== Sus scrofa BDH2 3-hydroxybutyrate dehydrogenase 2 ==

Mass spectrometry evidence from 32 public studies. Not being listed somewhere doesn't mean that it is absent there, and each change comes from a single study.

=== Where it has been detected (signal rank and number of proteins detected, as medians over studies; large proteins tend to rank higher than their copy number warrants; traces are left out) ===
  kidney: no. 120 of 3300 (1 study)
  duodenum: no. 300 of 3500 (1 study)
  jejunum: no. 320 of 3500 (1 study)
  pituitary gland: no. 440 of 6400 (1 study)
  lung: no. 420 of 4600 (1 study)
  artery: no. 300 of 2100 (1 study)
  pancreas: no. 530 of 6500 (2 studies, 290 to 770)
  liver: no. 430 of 3700 (2 studies, 370 to 490)
  fermented sausage (Sus scrofa with Lactococcus lactis): no. 330 of 1900 (1 study)
  stomach pylorus: no. 440 of 3000 (1 study)
  jejunum: no. 320 of 1300 (1 study)
  skeletal muscle: no. 540 of 3000 (1 study)
  ileum: no. 620 of 3300 (1 study)
  right atrium: no. 820 of 5200 (1 study)
  left atrium: no. 840 of 5200 (1 study)
  right ventricle: no. 840 of 5000 (1 study)
  left ventricle: no. 870 of 5000 (1 study)
  lung: no. 810 of 4200 (2 studies, 570 to 1000)
  small intestine submucosa: no. 460 of 1300 (1 study)
  peripheral blood mononuclear cells: no. 740 of 2800 (1 study)
  articular cartilage: no. 330 of 520 (1 study)
  lung lower lobe: no. 830 of 3200 (1 study)
  heart left ventricle: no. 740 of 2400 (2 studies, 710 to 780)
  longissimus dorsi muscle: no. 1100 of 5100 (1 study)
  airway leukocytes: no. 850 of 2400 (1 study)
  lung upper lobe: no. 950 of 2900 (1 study)
  caudate nucleus: no. 1300 of 5100 (1 study)
  jejunum (Sus scrofa domesticus with Porcine epidemic diarrhea virus): no. 680 of 1300 (1 study)
  stomach fundus: no. 970 of 2400 (1 study)
  cerebral cortex: no. 1400 of 4600 (1 study)
  endometrium: no. 1500 of 5100 (1 study)
  heart: no. 1200 of 2400 (1 study)
  pancreatic ductal organoids: no. 2400 of 8300 (1 study)
  vocal fold: no. 1100 of 1600 (1 study)
  distal colon: no. 1600 of 3200 (1 study)
  anterior pituitary cells: no. 3500 of 6400 (1 study)

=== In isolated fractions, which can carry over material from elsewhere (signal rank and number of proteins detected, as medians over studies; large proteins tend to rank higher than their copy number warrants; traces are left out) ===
  kidney, cytosol: no. 65 of 1600 (1 study)
  liver, cytosol: no. 130 of 1300 (1 study)
  artery, decellularized extracellular matrix: no. 350 of 2400 (1 study)
  seminal plasma, extracellular vesicles: no. 350 of 1700 (3 studies, 130 to 530)
  gastric parietal cells, tubulovesicles: no. 460 of 2400 (1 study)

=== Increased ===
  longissimus dorsi muscle of large-body Lijiang pigs | 6 months vs 0 months old, large-body Lijiang pigs | 1.6x (n=3)
  longissimus dorsi muscle of small-body Lijiang pigs | 6 months vs 0 months old, small-body Lijiang pigs | 1.5x (n=3)

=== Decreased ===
  jejunum of 7-day-old piglets | PEDV infection vs uninfected control | 3.1x (n=7)
  skeletal muscle (tibialis cranialis) of 3.5-month-old pigs | Duchenne muscular dystrophy model (DMD exon 52 deletion) vs wild type | 2.1x (n=3)

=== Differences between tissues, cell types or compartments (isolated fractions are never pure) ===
  gastrointestinal mucus of adult pig | jejunum vs proximal colon | 1.8x higher (n=3)